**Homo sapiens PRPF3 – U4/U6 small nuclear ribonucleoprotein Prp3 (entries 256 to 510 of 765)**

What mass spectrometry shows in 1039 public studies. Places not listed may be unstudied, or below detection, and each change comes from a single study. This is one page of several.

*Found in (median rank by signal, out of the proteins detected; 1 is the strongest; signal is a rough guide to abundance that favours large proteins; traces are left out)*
* AC16 cells	rank 1600 of 6500 (2 studies, 1600 to 1700)
* lentoid bodies	rank 1900 of 8700 (1 study)
* MV4-11 cells	rank 1600 of 6300 (6 studies, 1200 to 2100)
* KM12C cells	rank 1700 of 6800 (1 study)
* SeAx cells	rank 1200 of 3500 (1 study)
* vertebra bone marrow	rank 1500 of 5400 (1 study)
* RMG-1 cells	rank 1000 of 2500 (1 study)
* GAMG cells	rank 1700 of 7000 (2 studies)
* ML-2 cells	rank 1600 of 5800 (1 study)
* SaOS-2 cells	rank 1500 of 5400 (2 studies, 930 to 2100)
* OCI-AML3 cells	rank 1300 of 4300 (3 studies, 860 to 1500)
* giant cell tumor of bone cells	rank 1700 of 7000 (1 study)
* A549 cells (Homo sapiens with Severe acute respiratory syndrome coronavirus 2)	rank 1400 of 4500 (3 studies, 1100 to 2100)
* pericytes	rank 1700 of 6500 (1 study)
* bone marrow plasma cells	rank 1400 of 4900 (2 studies, 950 to 1900)
* DU145 cells	rank 1600 of 6200 (2 studies, 1500 to 1700)
* OECM-1 cells	rank 1700 of 6700 (1 study)
* peripheral blood mononuclear cells	rank 1600 of 6100 (4 studies, 1300 to 3800)
* SK-BR-3 cells	rank 1500 of 5600 (3 studies, 1100 to 2200)
* CA1 region of hippocampus	rank 1500 of 5300 (1 study)
* hTERT RPE-1 cells	rank 1700 of 7100 (3 studies, 1700 to 3000)
* 22Rv1 cells	rank 1500 of 5100 (9 studies, middle half 870 to 1600)
* MNT-1 cells	rank 1600 of 5800 (2 studies, 730 to 2400)
* A549 cells	rank 1600 of 6300 (26 studies, middle half 1400 to 2100)
* leukemic stem/progenitor cells	rank 1800 of 7800 (1 study)
* NIH:OVCAR-3 cells	rank 1500 of 4900 (1 study)
* OCI-AML2 cells	rank 1500 of 5200 (2 studies)
* CHP-212 cells	rank 910 of 1900 (1 study)
* P12-ICHIKAWA cells	rank 1200 of 3300 (1 study)
* pericytes (Homo sapiens with Human immunodeficiency virus 1 with Severe acute respiratory syndrome coronavirus 2)	rank 1700 of 6500 (1 study)
* mammary epithelial and breast cancer cell lines	rank 1400 of 4300 (1 study)
* SCaBER cells	rank 1500 of 5400 (1 study)
* 451Lu cells	rank 1300 of 4000 (1 study)
* medulloblastoma tumor	rank 1900 of 8300 (1 study)
* RH36 cells	rank 1400 of 4300 (1 study)
* bone marrow mesenchymal stem cells	rank 1800 of 7100 (1 study)
* MDA-MB-436 cells	rank 850 of 1600 (1 study)
* LM3 cells	rank 1500 of 5300 (1 study)
* OE33 cells	rank 1400 of 4600 (2 studies, 640 to 2200)
* LUHMES cells	rank 1500 of 4700 (2 studies, 910 to 2000)
* NLF cells	rank 1300 of 3600 (1 study)
* 92-1 cells	rank 1100 of 2900 (1 study)
* HSC-6 cells	rank 1200 of 3200 (1 study)
* RERF-LC-KJ cells	rank 1200 of 3300 (1 study)
* telencephalic organoids	rank 1600 of 5900 (1 study)
* HPB-ALL cells	rank 1200 of 3200 (1 study)
* skin	rank 1500 of 5000 (4 studies, 460 to 3400)
* kidney tubular epithelial cells	rank 2100 of 9200 (1 study)
* HFFF2 cells	rank 1800 of 6700 (1 study)
* OMM2.5 cells	rank 1200 of 3400 (1 study)
* HT-1080 cells	rank 1500 of 5000 (5 studies, 920 to 2000)
* brain endothelial cells	rank 2000 of 8500 (1 study)
* ARPE-19 cells	rank 1800 of 6600 (2 studies, 1100 to 2400)
* EBC-1 cells	rank 1800 of 7100 (1 study)
* SUP-T1 cells	rank 1200 of 3100 (1 study)
* iPSC-derived myoblasts	rank 1700 of 5700 (1 study)
* low-grade serous ovarian carcinoma cell lines	rank 1600 of 5500 (1 study)
* neuroepithelial stem cells	rank 1200 of 3200 (1 study)
* skull bone marrow	rank 1400 of 4300 (1 study)
* thymus	rank 1200 of 3100 (1 study)
* LGG275 astrocytoma cells	rank 1600 of 5300 (1 study)
* lung endothelial cells	rank 2000 of 8500 (1 study)
* podocytes	rank 1200 of 2900 (1 study)
* medulloblastoma	rank 1900 of 7700 (2 studies, 1900 to 2000)
* B cells	rank 1200 of 2900 (3 studies, 430 to 1700)
* MEG-01 cells	rank 1900 of 7300 (2 studies, 1800 to 2000)
* CD34+ bone marrow cells	rank 1400 of 4100 (1 study)
* OVCAR-8 cells	rank 1800 of 6300 (2 studies, 870 to 2700)
* cortical plate	rank 1100 of 2600 (1 study)
* Ramos cells	rank 1700 of 5500 (4 studies, 1100 to 1900)
* RPTEC/TERT1 cells	rank 1400 of 4000 (1 study)
* cholangiocytes	rank 1900 of 7500 (1 study)
* H4 cells	rank 1600 of 5100 (1 study)
* U251 cells	rank 1800 of 6600 (2 studies)
* ventricular zone	rank 1100 of 2600 (1 study)
* SKM-1 cells	rank 1700 of 6000 (1 study)
* ES-2 cells	rank 1600 of 4800 (1 study)
* dermal microvascular endothelial cells	rank 1800 of 6700 (2 studies, 1500 to 2200)
* induced neurons	rank 1700 of 5900 (5 studies, 1400 to 2300)
* SK-MEL-239 cells	rank 1600 of 4700 (1 study)
* QBI-293 cells	rank 1900 of 7000 (1 study)
* Caco-2 cells	rank 1800 of 6000 (4 studies, 1200 to 2200)
* Capan-2 cells	rank 1600 of 4900 (1 study)
* aortic endothelial cells	rank 1800 of 6100 (2 studies, 1500 to 2100)
* U2OS cells	rank 1700 of 5400 (17 studies, middle half 1400 to 2100)
* kidney endothelial cells	rank 2100 of 8500 (1 study)
* IGROV1 cells	rank 1700 of 5200 (1 study)
* stem cell-derived cardiomyocyte aggregates	rank 1400 of 4000 (1 study)
* KM12SM cells	rank 1900 of 6700 (1 study)
* MM.1S cells	rank 1700 of 5600 (8 studies, middle half 1400 to 2000)
* pancreatic neuroendocrine neoplasm	rank 1900 of 7000 (1 study)
* HSB-2 cells	rank 1300 of 3300 (1 study)
* pleura	rank 1700 of 5500 (1 study)
* NCI-H292 cells	rank 1800 of 6000 (1 study)
* osteoblasts	rank 2000 of 7100 (1 study)
* HD-MB03 cells	rank 1500 of 4300 (2 studies, 1400 to 1700)
* HFF-1 cells (Homo sapiens with Human betaherpesvirus 5)	rank 1700 of 5100 (1 study)
* JHOC-5 cells	rank 2000 of 6900 (2 studies, 1900 to 2000)
* T cells	rank 1500 of 4200 (6 studies, 1300 to 2200)
* PC-3 cells	rank 1800 of 5800 (10 studies, middle half 1600 to 2000)
* A549 cells (Homo sapiens with Influenza B virus)	rank 1700 of 5300 (1 study)
* ERα-CALUX cells	rank 1600 of 4700 (1 study)
* colon organoids	rank 2100 of 7500 (1 study)
* naive T cells	rank 1700 of 5400 (1 study)
* naive B cells	rank 1400 of 3300 (2 studies, 1100 to 1600)
* T47D cells	rank 1600 of 4800 (7 studies, 1100 to 2200)
* CCRF-CEM cells	rank 1400 of 3600 (1 study)
* iPSC-derived astrocytes (Homo sapiens with JC polyomavirus)	rank 2100 of 7600 (1 study)
* HUVEC-CS cells	rank 1900 of 5900 (1 study)
* PNT1A cells	rank 1800 of 5300 (1 study)
* differentiated neurons	rank 1400 of 3200 (1 study)
* MRC-5 cells	rank 1900 of 5900 (1 study)
* HFF-1 cells	rank 1800 of 5400 (3 studies, 1600 to 2500)
* Patu-T cells	rank 1300 of 2800 (1 study)
* HT-29 cells	rank 2100 of 7500 (5 studies, 460 to 2300)
* induced regulatory T cells	rank 1400 of 3500 (1 study)
* melanoma	rank 2100 of 7300 (3 studies, 2000 to 2200)
* WM-266-4 cells	rank 1200 of 2500 (1 study)
* pancreatic cancer cell lines	rank 1400 of 3500 (1 study)
* stem cell-derived islets	rank 1700 of 4700 (1 study)
* pancreas	rank 1600 of 4100 (2 studies, 1100 to 2000)
* memory T cells	rank 1800 of 5500 (1 study)
* MRC-5 cells (Homo sapiens with Simian adenovirus Y25 with Severe acute respiratory syndrome coronavirus 2)	rank 1900 of 5900 (1 study)
* BJ-5ta cells	rank 2000 of 6400 (1 study)
* HEL cells	rank 1800 of 5500 (1 study)
* Panc 10.05 cells	rank 1800 of 5500 (1 study)
* urothelial tumoroids	rank 1500 of 3800 (1 study)
* Panc-1 cells	rank 2000 of 6600 (5 studies, 1800 to 2400)
* dermal fibroblasts	rank 1900 of 5800 (7 studies, 1700 to 3600)
* conventional CD4+ T cells	rank 1400 of 3000 (1 study)
* H4 neuroglioma cells	rank 1500 of 3500 (1 study)
* trophectoderm stem cells	rank 1400 of 3000 (1 study)
* placenta barrier model	rank 2100 of 7000 (1 study)
* HFFF-TERT fibroblasts (Homo sapiens with human cytomegalovirus)	rank 1900 of 5800 (1 study)
* liver sinusoidal endothelial cells	rank 2100 of 6800 (1 study)
* SK-MEL-2 cells	rank 2000 of 6600 (1 study)
* HMy2.C1R cells	rank 2200 of 7700 (1 study)
* ovarian carcinoma	rank 1700 of 4400 (1 study)
* brainstem organoids	rank 1400 of 3000 (1 study)
* HUVEC	rank 2000 of 6500 (5 studies, 1400 to 2800)
* pluripotent stem cell-derived neurons	rank 1600 of 4100 (1 study)
* oral squamous cell carcinoma	rank 1700 of 4600 (1 study)
* acute myeloid leukemia cells	rank 1700 of 4300 (1 study)
* THP-1 cells (Homo sapiens with Mycobacterium marinum)	rank 1400 of 3100 (1 study)
* ME-1 cells	rank 1900 of 5800 (1 study)
* naive pluripotent stem cells	rank 1700 of 4300 (1 study)
* liver endothelial cells	rank 2300 of 8400 (1 study)
* patient-derived glioblastoma cells	rank 1600 of 4100 (1 study)
* BEAS-2B cells	rank 1800 of 5200 (2 studies, 1700 to 2000)
* activated CD4+ T cells	rank 1500 of 3400 (1 study)
* LX-2 cells	rank 2200 of 7300 (2 studies, 1900 to 2500)
* iPS cells	rank 1600 of 3800 (4 studies, 1400 to 1800)
* Huh1 cells	rank 2000 of 5900 (2 studies, 1800 to 2100)
* A673 cells	rank 2000 of 5900 (2 studies, 1900 to 2000)
* iPSC-derived cardiomyocytes	rank 2000 of 6100 (6 studies, 1400 to 2700)
* AsPC-1 cells	rank 1900 of 5300 (2 studies, 1600 to 2100)
* LPS141 cells	rank 2100 of 6600 (1 study)
* DAOY cells	rank 2000 of 5900 (2 studies, 1900 to 2000)
* HEK293A cells	rank 1700 of 4400 (1 study)
* endothelial colony forming cells	rank 2300 of 8300 (1 study)
* WPMY-1 cells	rank 1400 of 3100 (1 study)
* SK-N-SH cells (Homo sapiens with Japanese encephalitis virus)	rank 1500 of 3200 (1 study)
* glioblastoma cells	rank 2100 of 6800 (4 studies, 600 to 3800)
* nasal mucosa	rank 1600 of 4000 (1 study)
* soleus muscle	rank 2000 of 5800 (1 study)
* iPSC-derived astrocytes	rank 2100 of 6800 (4 studies, 1300 to 2700)
* H1299 cells	rank 2200 of 7300 (3 studies, 1000 to 3700)
* ovarian tumor	rank 2200 of 7300 (3 studies, 1700 to 2600)
* HepG2 cells	rank 2000 of 6000 (20 studies, middle half 1700 to 2400)
* pelvis	rank 1900 of 5400 (1 study)
* glioma stem cells	rank 2200 of 7000 (3 studies, 1200 to 2300)
* A-498 cells	rank 1900 of 5300 (2 studies, 1800 to 2000)
* cardiac endothelial cells	rank 2400 of 8400 (1 study)
* BxPC-3 cells	rank 1500 of 3400 (2 studies)
* U-87 MG cells	rank 2300 of 7400 (3 studies, 2000 to 2600)
* NCI-H1650 cells	rank 1500 of 3300 (1 study)
* H441 cells	rank 2300 of 7600 (3 studies, 1600 to 2400)
* AGS cells	rank 1900 of 5300 (3 studies, 1800 to 2000)
* SGBS preadipocytes	rank 1400 of 2600 (1 study)
* LNCaP cells	rank 2000 of 6000 (7 studies, 1200 to 2800)
* EA.hy926 cells	rank 2400 of 7900 (2 studies, 2300 to 2400)
* HPAC cells	rank 2100 of 6100 (1 study)
* SK-OV-3 cells	rank 1700 of 3900 (5 studies, 520 to 2000)
* pheochromocytoma cells	rank 1600 of 3600 (1 study)
* synovial membrane	rank 2200 of 7000 (1 study)
* breast tumor	rank 1800 of 4600 (5 studies, 1700 to 2000)
* SK-N-SH cells (Homo sapiens with West Nile virus)	rank 1500 of 3200 (1 study)
* NCI-H2030 cells	rank 2000 of 5600 (2 studies, 1800 to 2200)
* regulatory T cells	rank 1500 of 3100 (1 study)
* Expi293F cells	rank 1600 of 3400 (1 study)
* MO3.13 cells	rank 1100 of 1700 (1 study)
* cerebral organoids	rank 2100 of 6100 (7 studies, 1200 to 2900)
* urothelial tumor cells	rank 1600 of 3700 (1 study)
* HCT-15 cells	rank 2100 of 5900 (2 studies, 970 to 3200)
* RPE1 cells	rank 1800 of 4600 (3 studies, 1600 to 2700)
* A1847 cells	rank 1800 of 4400 (1 study)
* UM-UC-3 cells	rank 1900 of 5200 (1 study)
* blood outgrowth endothelial cells	rank 2500 of 8300 (1 study)
* myotubes	rank 1600 of 3500 (2 studies, 1500 to 1700)
* entorhinal cortex	rank 1900 of 4800 (1 study)
* SiHa cells (Homo sapiens with Human papillomavirus type 16)	rank 1700 of 3900 (1 study)
* lung adenocarcinoma cells	rank 2300 of 7100 (2 studies, 620 to 4000)
* KARPAS-45 cells	rank 1600 of 3400 (1 study)
* umbilical vein endothelial cells	rank 2100 of 5600 (4 studies, 1400 to 2200)
* ALL-SIL cells	rank 1600 of 3300 (1 study)
* pancreatic tumor	rank 2500 of 8200 (2 studies, 2000 to 3000)
* IMR-32 cells	rank 1600 of 3200 (1 study)
* ACH-3P cells	rank 1400 of 2600 (1 study)
* HK-2 cells (Homo sapiens with Severe acute respiratory syndrome coronavirus 2)	rank 1800 of 4300 (1 study)
* brain microvascular endothelial cells	rank 2000 of 4900 (5 studies, 1700 to 2100)
* H1975 cells	rank 1500 of 3000 (1 study)
* epidermis	rank 1400 of 2600 (1 study)
* iPSC-derived cardiomyocyte differentiation culture	rank 1900 of 4400 (1 study)
* CaOV3 cells	rank 2000 of 5000 (1 study)
* EGI-1 cells	rank 2200 of 5800 (1 study)
* cortical organoids	rank 2000 of 4900 (4 studies, 1800 to 2200)
* diffuse intrinsic pontine glioma cells	rank 1400 of 2600 (1 study)
* SCC-25 cells	rank 1600 of 3300 (1 study)
* OVSAHO cells	rank 2000 of 5000 (1 study)
* colon	rank 1900 of 4400 (4 studies, 1200 to 2600)
* hepatic stellate cells	rank 2300 of 6400 (1 study)
* differentiated neural progenitor cells	rank 2200 of 5900 (1 study)
* retinal pigment epithelium	rank 2400 of 7100 (1 study)
* spleen	rank 1600 of 3200 (1 study)
* colorectal adenoma	rank 2100 of 5200 (2 studies, 1600 to 2500)
* SK-N-SH cells	rank 1700 of 3300 (1 study)
* pancreatic duct-like organoids	rank 2100 of 5200 (2 studies, 1800 to 2300)
* epidermal keratinocytes	rank 1700 of 3400 (2 studies, 1600 to 1800)
* lung	rank 2500 of 7300 (4 studies, 1800 to 3600)
* WM239A cells	rank 2500 of 7200 (1 study)
* hepatocytes	rank 2100 of 5200 (2 studies, 1800 to 2400)
* glioblastoma stem cells	rank 1700 of 3400 (1 study)
* DLD-1 cells	rank 2000 of 4600 (7 studies, 1200 to 2400)
* H1792 cells	rank 1600 of 2900 (1 study)
* CuFi-5 cells	rank 1800 of 3700 (1 study)
* monocytes	rank 1700 of 3400 (2 studies, 1700 to 1800)
* ChiPS4 cells	rank 1800 of 3900 (1 study)
* peripheral blood leukocytes	rank 1900 of 4100 (1 study)
* induced hepatocytes	rank 2300 of 5900 (1 study)
* mature monocyte-derived dendritic cells (Homo sapiens with human herpesvirus 1)	rank 1800 of 3800 (1 study)
* H1944 cells	rank 1500 of 2700 (1 study)
* SW1463 cells	rank 2800 of 8600 (1 study)
* granulosa cells	rank 2200 of 5200 (2 studies, 1800 to 2500)
* keratinocytes	rank 2000 of 4200 (3 studies, 1400 to 2100)
* MOLT-16 cells	rank 1800 of 3400 (1 study)
* intrahepatic cholangiocarcinoma cell lines	rank 1600 of 2700 (1 study)
* Caki-1 cells	rank 1800 of 3400 (1 study)
* iPSC-derived endothelial cells	rank 2500 of 6700 (1 study)
* iPSC-derived microglia	rank 2500 of 6700 (2 studies, 2200 to 2800)
* dermal lymphatic endothelial cells	rank 2100 of 4600 (1 study)
* trophoblast stem cells	rank 2200 of 5200 (2 studies, 2100 to 2300)
* SK-HEP-1 cells	rank 1800 of 3600 (1 study)
* H9 embryonic stem cells	rank 2100 of 4600 (1 study)
* NCI-H838 cells	rank 1700 of 3100 (1 study)
* breast cell lines	rank 1500 of 2300 (1 study)